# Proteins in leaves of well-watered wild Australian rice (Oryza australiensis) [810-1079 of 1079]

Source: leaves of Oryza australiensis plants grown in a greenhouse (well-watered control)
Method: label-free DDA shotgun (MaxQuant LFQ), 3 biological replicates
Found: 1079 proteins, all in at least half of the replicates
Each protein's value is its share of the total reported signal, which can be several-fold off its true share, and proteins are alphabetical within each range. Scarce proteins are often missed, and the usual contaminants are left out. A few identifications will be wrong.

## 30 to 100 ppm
12 (Peroxiredoxin); A0A0D3FCT4 (Nascent polypeptide-associated complex subunit beta); A0A0E0C9D4 (Uncharacterized protein); A0A0E0JG17 (Salt stress root protein RS1); A0A0E0JNF0 (4-hydroxy-4-methyl-2-oxoglutarate aldolase); A0A0E0JUJ0 (hydroperoxide dehydratase); A0A0E0JWR9 (Lipoxygenase); A0A0E0K0S0 (threonine--tRNA ligase); A0A0E0K211 (Glyceraldehyde-3-phosphate dehydrogenase); A0A0E0KLM1 (STI1/HOP DP domain-containing protein); A0A0E0KLU9 (RuBisCO large subunit-binding protein subunit alpha); A0A0E0KP47 (NADP-dependent oxidoreductase domain-containing protein); A0A0E0KQL2 (SET domain-containing protein); A0A0E0KVG4 (Aminomethyltransferase, mitochondrial); A0A0E0KWV2 (NADPH-protochlorophyllide oxidoreductase); A0A0E0M4Q6 (F1F0-ATPase inhibitor protein); A0A0E0M988 (NADPH-protochlorophyllide oxidoreductase); A0A0E0MBZ0 (Homoserine dehydrogenase); A0A0P0W2V6 (Os03g0729100 protein); A2XLW7 (DUF3700 domain-containing protein); A2Y316 (cDNA clone:J013151C17, full insert sequence); ACC2 (Acetyl-CoA carboxylase 2); APX6/APX5 (Probable L-ascorbate peroxidase 6, chloroplastic/mitochondrial); B0812A04.3 (B0812A04.3 protein); BADH2 (Betaine aldehyde dehydrogenase 2); C0JAA3 (Aspartic proteinase nepenthesin-1); C7J745 (Os09g0491852 protein); CAD1 (Probable cinnamyl alcohol dehydrogenase 1); CEST (Protein CHLOROPLAST ENHANCING STRESS TOLERANCE, chloroplastic); DAPF (Diaminopimelate epimerase, chloroplastic).
G6PGH2 (6-phosphogluconate dehydrogenase, decarboxylating 2, chloroplastic); G8JB90 (Mitochondrial+prohibitin+complex+protein+2); GRXC6 (Glutaredoxin-C6); GRXS10 (Monothiol glutaredoxin-S10); GWD3 (Phosphoglucan, water dikinase, chloroplastic); H0211A12.16 (H0211A12.16 protein); HSP81-2 (Heat shock protein 81-2); I1NUJ3 (ABC transporter B family member 26, chloroplastic); I1P7V0 (RCK N-terminal domain-containing protein); I1PSI6 (AIG1-type G domain-containing protein); I1PSR7 (Fructose-6-phosphate-2-kinase/fructose-2, 6-bisphosphatase); I1PSU0 (Sugar phosphate transporter domain-containing protein); I1PYQ4 (Acyl-coenzyme A oxidase); I1PZE0 (Proteasome subunit beta); I1QCP0 (NADH dehydrogenase [ubiquinone] flavoprotein 1, mitochondrial); I1QHM8 (indole-3-glycerol-phosphate synthase); I1QJN3 (Histidine kinase/HSP90-like ATPase domain-containing protein); I1QLF6 (glycine--tRNA ligase); I1QQU0 (3-dehydroquinate synthase, chloroplastic); LOC_Os03g07910 (Hydrolase, carbon-nitrogen family protein, expressed); LOC_Os03g12560 (Expressed protein); LOC_Os03g18454 (Gamma interferon inducible lysosomal thiol reductase family protein, expressed); LOC_Os03g21550 (Eukaryotic translation initiation factor 2 beta subunit, putative, expressed); LOC_Os03g45720 (Glyoxalase family protein, expressed); LOC_Os03g55280 (Aspartate-semialdehyde dehydrogenase family protein, expressed); LOC_Os10g41470 (60S ribosomal protein L27); LOC_Os11g39670 (serine--tRNA ligase); LTD (Protein LHCP TRANSLOCATION DEFECT); MDAR2 (Monodehydroascorbate reductase 2, peroxisomal); NAD9 (NADH dehydrogenase [ubiquinone] iron-sulfur protein 3).
OgGSTZ2 (Glutathione S-transferase zeta); Os01g0120300 (Os01g0120300 protein); Os01g0172800 (Os01g0172800 protein); Os01g0312500 (Pectinesterase); Os01g0372700 (Os01g0372700 protein); Os01g0622300 (Uroporphyrinogen decarboxylase 1, chloroplastic); Os01g0633000 (50S ribosomal protein L31); Os01g0710000 (Os01g0710000 protein); Os02g0325100 (Os02g0325100 protein); Os02g0600100 (26S proteasome regulatory subunit RPN7); Os02g0736400 (dihydropyrimidine dehydrogenase (NADP(+))); Os02g0753300 (Os02g0753300 protein); Os02g0764500 (Chlorophyll a-b binding protein, chloroplastic); Os02g0805200 (Proliferating cell nuclear antigen); Os02g0833400 (Os02g0833400 protein); Os03g0131900 (Probable signal recognition particle 43 kDa protein, chloroplastic); Os03g0405900 (Probable nucleoredoxin 1-2); Os03g0606200 (Os03g0606200 protein); Os04g0403500 (OSJNBb0118P14.7 protein); Os04g0444600 (OSJNBa0027P08.4 protein); Os04g0530600 (Thioredoxin M2, chloroplastic); Os04g0683700 (OSJNBa0088H09.2 protein); Os05g0155601 (Importin subunit alpha-1b); Os05g0295800 (Lactoylglutathione lyase); Os05g0400400 (Os05g0400400 protein); Os05g0494200 (Cysteine proteinase inhibitor 2); Os05g0549100 (Os05g0549100 protein); Os05g0569200 (DUF3143 domain-containing protein); Os06g0246000 (G-box binding protein); Os06g0476200 (Os06g0476200 protein).
Os06g0538900 (Uncharacterized protein); Os07g0147900 (Ferredoxin--NADP reductase, embryo isozyme, chloroplastic); Os07g0150200 (40S ribosomal protein S12); Os07g0549700 (Probable V-type proton ATPase subunit H); Os07g0553700 (Mitochondrial pyruvate carrier); Os07g0587400 (Os07g0587400 protein); Os07g0657200 (Os07g0657200 protein); Os08g0225000 (Os08g0225000 protein); Os08g0548900 (Proteasome subunit alpha type-7-A); Os08g0557400 (Os08g0557400 protein); Os08g0562600 (Os08g0562600 protein); Os09g0315700 (phosphoenolpyruvate carboxylase); Os09g0465600 (Glucose-6-phosphate isomerase); Os09g0509000 (Os09g0509000 protein); Os09g0509200 (Pyruvate dehydrogenase E1 component subunit beta-2, mitochondrial); Os09g0517700 (Os09g0517700 protein); Os10g0539900 (Hexose transporter, putative, expressed); Os11g0525600 (Alpha-mannosidase); Os12g0162800 (Os12g0162800 protein); Os12g0409000 (Serine hydroxymethyltransferase); OsI_01501 (Peroxidase); OsI_01672 (Peroxidase); OsI_03189 (60S ribosomal protein L18a); OsI_06001 (Cullin-associated NEDD8-dissociated protein 1); OsI_13611 (Biogenesis factor required for ATP synthase 1-like C-terminal domain-containing protein); OsI_14495 (Uncharacterized protein); OsI_15553 (Uncharacterized protein); OsI_19570 (RanBD1 domain-containing protein); OsI_25188 (methylmalonate-semialdehyde dehydrogenase (CoA acylating)); OsI_25321 (Uncharacterized protein).
OsI_27880 (Uncharacterized protein); OsI_28223 (MGS-like domain-containing protein); OsI_32141 (Uncharacterized protein); OsI_33054 (RRM domain-containing protein); OsI_33501 (Uncharacterized protein); OsI_33947 (Pre-mRNA-processing factor 19); OsI_34152 (Alpha-galactosidase); OSJNBa0004G03.4 (glycerophosphodiester phosphodiesterase); OSJNBb0017I01.8 (OSJNBb0017I01.8 protein); OSJNBb0027B08.7 (Os03g0831500 protein); OsJ_00261 (Major facilitator superfamily (MFS) profile domain-containing protein); OsJ_06127 (Clu domain-containing protein); OsJ_08701 (Translation initiation factor IF-3); OsJ_20118 (DUF1995 domain-containing protein); OsJ_20552 (Uncharacterized protein); OsJ_24005 (Clu domain-containing protein); OsJ_24560 (TPM domain-containing protein); OsJ_24645 (Prokaryotic-type class I peptide chain release factors domain-containing protein); OsJ_24737 (Uncharacterized protein); OsJ_35790 (cysteine desulfurase); OsJ_36694 (adenine phosphoribosyltransferase); P0009G03.18-1 (Os01g0151200 protein); P0047B07.113 (Os07g0656700 protein); P0428D12.115 (Putative valyl-tRNA synthetase); P0439E07.32-1 (tryptophan--tRNA ligase); P0524G08.134 (Os07g0642900 protein); P0575F10.14 (Os02g0123500 protein); P0618H09.1 (Os07g0674200 protein); P0686E09.32-3 (PsbP C-terminal domain-containing protein); P0784G04.3 (Os01g0367100 protein).
PDIL2-1 (Protein disulfide isomerase-like 2-1); PHOT2 (Phototropin-2); PIP2-3 (Probable aquaporin PIP2-3); PLDalpha1 (Phospholipase D alpha1); PPT1 (Phosphoenolpyruvate/phosphate translocator 1, chloroplastic); PRXIIE-1 (Peroxiredoxin-2E-1, chloroplastic); Q10KY5 (Protein groES); Q2R678 (Expressed protein); Q50LH5 (ATP-dependent Clp protease proteolytic subunit); Q6L4R8 (Eukaryotic translation initiation factor 5B); Q7XPH4 (OSJNBb0003B01.9 protein); Q7XU28 (acetylglutamate kinase); rps16 (Small ribosomal subunit protein bS16c); RTRXH2 (Thioredoxin); SDH1 (Succinate dehydrogenase [ubiquinone] flavoprotein subunit, mitochondrial); TBP1 (26S proteasome regulatory subunit 6A homolog); THF1 (Protein THYLAKOID FORMATION1, chloroplastic); TUBA1 (Tubulin alpha-1 chain); zds (Zeta-carotene desaturase).

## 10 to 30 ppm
A0A0E0JEX1 (Uncharacterized protein); A0A0E0JJ03 (Uncharacterized protein); A0A0E0JSU7 (Sucrose-phosphate synthase); A0A0E0K2Y7 (STI1 domain-containing protein); A0A0E0KNB7 (Uncharacterized protein); A0A0E0KYW7 (CBM20 domain-containing protein); A0A0E0LA42 (Glucose-6-phosphate isomerase); A0A0E0LP25 (NADH-ubiquinone oxidoreductase 51kDa subunit iron-sulphur binding domain-containing protein); A0A0E0M617 (Alanine--tRNA ligase); A0A0E0MA14 (glutathione transferase); A0A0E0MH73 (SS18 N-terminal domain-containing protein); ACC1 (Acetyl-CoA carboxylase 1); AOC (Allene oxide cyclase, chloroplastic); B1045B05.39-1 (Enoyl reductase (ER) domain-containing protein); B8AJH5 (isoleucine--tRNA ligase); B9F2H4 (Protein TIC 20); B9FH15 (Uncharacterized protein); BGLU22 (Beta-glucosidase 22); EFTS (Elongation factor Ts, mitochondrial); FPPS1 (Farnesyl diphosphate synthase); GF14B (14-3-3-like protein GF14-B); HCF101 (Fe-S cluster assembly factor HCF101, chloroplastic); I1P526 (Rieske domain-containing protein).
I1PRX2 (Cupin type-1 domain-containing protein); I1PYQ5 (glycine--tRNA ligase); I1R839 (Haloacid dehalogenase-like hydrolase domain-containing protein); I1R8W6 (DM2 domain-containing protein); Impb2 (Importin beta-like protein); LOC_Os03g60100 (Large ribosomal subunit protein bL17c); LOC_Os12g37910 (GDSL-like Lipase/Acylhydrolase family protein, expressed); nad1 (NADH-ubiquinone oxidoreductase chain 1); NCL1 (Sodium/calcium exchanger NCL1); ndhK (NAD(P)H-quinone oxidoreductase subunit K, chloroplastic); OEP21 (Outer envelope pore protein 21, chloroplastic); OJ1214_E03.5 (Putative dynamin); Os01g0118000 (Fructose-bisphosphate aldolase); Os01g0600000 (Os01g0600000 protein); Os01g0739000 (Mitochondrial processing peptidase); Os01g0916200 (Os01g0916200 protein); Os02g0762100 (4-hydroxy-4-methyl-2-oxoglutarate aldolase); Os03g0117800 (Protein-ribulosamine 3-kinase, chloroplastic); Os03g0767500 (Thioredoxin-like protein HCF164, chloroplastic); Os04g0448600 (Gamma-glutamylcyclotransferase); Os04g0643100 (OSJNBa0033G05.3 protein); Os05g0105000 (Methionine S-methyltransferase); Os05g0147400 (Chaperonin protein).
Os05g0361900 (Os05g0361900 protein); Os05g0555300 (Os05g0555300 protein); Os05g0555600/Os01g0681900 (Glutamate synthase 2 [NADH], chloroplastic); Os06g0598900 (Os06g0598900 protein); Os06g0602600 (Os06g0602600 protein); Os06g0646000 (Os06g0646000 protein); Os06g0714100 (NADH dehydrogenase [ubiquinone] 1 beta subcomplex subunit 9); Os08g0110800 (Os08g0110800 protein); Os08g0398700 (Aminopeptidase M1-B); Os09g0408600 (Dihydrolipoamide acetyltransferase component of pyruvate dehydrogenase complex); Os09g0497400 (Os09g0497400 protein); Os09g0505700 (Ribulose-phosphate 3-epimerase, cytoplasmic isoform); Os10g0509200 (Os10g0509200 protein); Os12g0533700 (phenylalanine--tRNA ligase); OsI_00594 (DNA/RNA-binding protein Alba-like domain-containing protein); OsI_05919 (Translation factor GUF1 homolog, chloroplastic); OsI_20631 (Ras-related protein Rab7); OsI_21150 (Carboxypeptidase); OsI_24019 (fructose-bisphosphatase); OsI_30995 (Translocon Sec61/SecY plug domain-containing protein); OSJNBa0014O06.18 (Putative methionyl-tRNA synthetase); OSJNBa0027J18.5 (Expressed protein); OSJNBa0029P16.14 (V-type proton ATPase subunit a).
OsJ_01847 (Peroxidase); OsJ_05614 (5'-deoxynucleotidase); OsJ_10254 (phosphopyruvate hydratase); OsJ_11409 (ABC transporter domain-containing protein); OsJ_14202 (OSJNBa0079M09.8 protein); OsJ_20631 (Annexin); OsJ_22614 (Peptidyl-prolyl cis-trans isomerase); OsJ_26776 (Peptidyl-prolyl cis-trans isomerase); P0017B12.25-1 (Os06g0645400 protein); P0524G08.101 (Os07g0640100 protein); PIP1-1 (Aquaporin PIP1-1); PUL (Pullulanase); Q6ERL4 (cysteine desulfurase); Q6EUF8 (Citrate synthase); Q6Z6Y3 (GPI inositol-deacylase); Q6Z703 (Os02g0125000 protein); Q8W2X4 (Expressed protein); RIC2 (Ras-related protein RIC2); rpl20 (Large ribosomal subunit protein bL20c); rps11 (Small ribosomal subunit protein uS11c); SSIII1 (starch synthase); TOM20 (Probable mitochondrial import receptor subunit TOM20); YCHF1 (Obg-like ATPase 1).

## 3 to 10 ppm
A0A0E0KDP5 (Terpene synthase); A0A0E0LYW3 (Nitrile-specifier protein 5); ALS (Acetolactate synthase); B8AH21 (Uncharacterized protein); I1NKT7 (Uncharacterized protein); Os05g0543700 (Os05g0543700 protein); OsI_00526 (RRM domain-containing protein); Q2QPX7 (Os12g0514000 protein); SPS2 (Solanesyl-diphosphate synthase 2, chloroplastic).